## Homo sapiens Collagen alpha-1(XIII) chain (COL13A1)

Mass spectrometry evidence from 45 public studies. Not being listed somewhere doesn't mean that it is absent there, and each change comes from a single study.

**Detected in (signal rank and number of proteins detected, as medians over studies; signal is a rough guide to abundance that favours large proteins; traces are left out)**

  IMR-90 cells: rank 400 of 7500 (1 study)
  mesenchymal stem cells: rank 2100 of 6300 (1 study)
  MDA-MB-231 cells: rank 2200 of 6300 (10 studies, middle half 1900 to 3200)
  skeletal muscle: rank 2100 of 5100 (1 study)
  HT-1080 cells: rank 3200 of 8500 (2 studies, 2200 to 4100)
  LM2 cells: rank 3200 of 7400 (1 study)
  LPS141 cells: rank 3100 of 6600 (1 study)
  RPE1 cells: rank 2500 of 3700 (2 studies, 1900 to 3100)
  brain endothelial cells: rank 3800 of 8500 (1 study)
  aortic endothelial cells: rank 4100 of 8600 (1 study)
  PC-3 cells: rank 3800 of 7500 (4 studies, 2200 to 4800)
  lung endothelial cells: rank 4200 of 8500 (1 study)
  kidney endothelial cells: rank 4200 of 8500 (1 study)
  MFM223 and MDA-MB-231 cells: rank 3900 of 6900 (1 study)
  hCMEC/D3 cells: rank 3800 of 5500 (2 studies, 2200 to 5400)
  umbilical vein endothelial cells: rank 4200 of 6700 (1 study)
  liver endothelial cells: rank 4700 of 8400 (1 study)
  cardiac endothelial cells: rank 4900 of 8400 (1 study)
  iPSC-derived cardiomyocytes: rank 6100 of 11000 (1 study)
  1321N1 cells: rank 6200 of 11000 (1 study)
  SK-MEL-147 cells: rank 5600 of 8000 (1 study)

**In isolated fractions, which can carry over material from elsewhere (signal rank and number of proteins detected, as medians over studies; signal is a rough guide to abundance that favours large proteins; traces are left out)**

  MDA-MB-231 cells, extracellular vesicles: rank 380 of 1800 (1 study)
  IMR-90 cells, soluble fraction: rank 930 of 7100 (1 study)
  IMR-90 cells, insoluble fraction: rank 1300 of 7300 (1 study)

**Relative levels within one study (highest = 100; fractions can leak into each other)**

  MDA-MB-231 cells 100, BT-549 cells 95, HCC2157 cells 67, MDA-MB-468 cells 63, down to SUM185PE cells 36
  fractions of MDA-MB-231 cells: blebbisomes 100, small extracellular vesicles 84, motile vesicles 59, large extracellular vesicles 39

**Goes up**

  BRAF-inhibitor-resistant human A375R melanoma cells selected with PLX4032 vs human A375 melanoma cells; BRAF-inhibitor-resistant A375R vs parental A375, both DMSO-treated: quantified only in A375R DMSO (n=4)
  cultured human cells (FamC set); Torin plus ATR inhibitor vs Torin alone: 1.4x (n=4)
  cultured human cells; FBL knockdown vs scrambled control, 96 h: 2x (n=3)
  membrane proteins from human lung adenocarcinoma cell lines; CL1-5 cell line vs CL1-0 cell line: quantified only in CL1-5 (n=3)
  human MDA-MB-231 breast cancer cells; palbociclib (7 days) vs DMSO, in serum-containing medium: 1.3x (n=2)
  human PC3 prostate cancer cells vs human RWPE-1 benign prostate epithelial cells; PC3 prostate cancer cells vs benign RWPE-1 cells, both in MEM: quantified only in PC3 (n=3)
  small extracellular vesicles from human triple-negative breast cancer cells; chloroquine vs untreated, both in MAP1LC3B knockout: 1.9x (n=2)
  human umbilical vein endothelial cells (HUVEC) cultured under flow or static conditions; laminar shear stress vs static: 2.7x (n=4)
  human umbilical vein endothelial cells (HUVEC) cultured under flow or static conditions; laminar vs oscillatory shear stress: 2.7x (n=4)

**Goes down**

  cultured human cells (FamC set); Torin plus CK2 inhibitor vs Torin alone: 1.3x (n=4)
  human HT-1080 fibrosarcoma cells; elesclomol with CuCl2 vs vehicle (DMSO): 1.5x (n=3)
  human Huh7 cells; 10 µM DUBTAC A1 (48 h) vs DMSO: 3.4x (n=3)
  NP-40-insoluble fraction of human IMR90 lung fibroblasts; replicative senescent vs proliferative, both ATP-supplemented: 1.7x (n=4)
  NP-40-soluble fraction of human IMR90 lung fibroblasts; replicative senescent vs proliferative: 1.9x (n=4)
  NP-40-soluble fraction of human IMR90 lung fibroblasts; replicative senescent vs proliferative, both ATP-supplemented: 1.6x (n=4)
  total lysate of human IMR90 lung fibroblasts; replicative senescent vs proliferative: 1.5x (n=4)
  proliferative early-passage human IMR90 lung fibroblasts; Inflachromene (5 days) vs untreated: 2.3x (n=3)
  proliferative early-passage human IMR90 lung fibroblasts; DMAG-17 (3 days) vs untreated: 2.5x (n=3)
  proliferative early-passage human IMR90 lung fibroblasts; serum starvation (0.01% FBS, 1 day) vs complete medium: 1.7x (n=3)
  human IMR90 lung fibroblasts; replicative senescent vs proliferative cells: 1.6x (n=4)
  human induced pluripotent stem cells 201B7 vs human dermal fibroblasts HDF1388 in culture; iPSC 201B7 vs parental dermal fibroblasts: quantified only in Fibroblasts (n=3)
  human JMSU1 bladder cancer cells; erdafitinib-resistant vs parental: 1.7x (n=3)
  serum-free culture medium of human MDA-MB-231 breast cancer cells; palbociclib (7 days) vs DMSO: 1.6x (n=3)
  human PC3 cells; compound T (48 h) vs DMSO: 1.7x (n=3)
  human WI-38 fibroblast cells; aging vs control: 2.1x

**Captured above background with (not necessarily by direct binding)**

  biotin-azide Neutravidin pull-downs of photo-crosslinked probe-labelled proteins from human SJSA-1 cells; OB-b3 probe (1 µM) vs null probe (20 µM): quantified only in OB-b3 probe (n=4)
  biotin-azide Neutravidin pull-downs of photo-crosslinked probe-labelled proteins from human SJSA-1 cells; OP-1 probe (10 µM) vs null probe (20 µM): quantified only in OP-1 probe (n=4)
  biotin-azide Neutravidin pull-downs of photo-crosslinked probe-labelled proteins from human SJSA-1 cells; PP-2 probe (5 µM) vs null probe (20 µM): quantified only in PP-2 probe (n=4)
  streptavidin-type (NeutrAvidin) enrichment of probe-labelled proteins from human SJSA-1 cells; OB-b3 probe vs parent compound OB-b alone: quantified only in probe (n=4)
  biotin-neutravidin enrichments of photo-crosslinked, clicked proteins from human SJSA-1 osteosarcoma cells; probe PP-2 vs parent compound without probe: quantified only in probe (n=4)

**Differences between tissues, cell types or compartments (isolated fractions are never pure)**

  Homo sapiens; immortalized HCMEC/D3 cells vs primary HBMVEC: 3.4x lower (n=3)
  Homo sapiens; HUVECs vs iPSCs: quantified only in HUVEC (n=3)